== LOXB1 (Lipoxygenase), Glycine max ==

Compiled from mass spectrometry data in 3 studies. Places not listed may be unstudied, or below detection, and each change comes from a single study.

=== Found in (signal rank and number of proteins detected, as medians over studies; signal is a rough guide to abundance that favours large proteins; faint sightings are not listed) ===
* root; rank 1 of 5500 (1 study)
* radicle; rank 7 of 3100 (1 study)
* leaf (Glycine max with Tetranychus urticae); rank 46 of 840 (1 study)

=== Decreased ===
* 50 mM CaCl2 vs water, in radicles of germinating soybean seeds: 2.6× (n=3)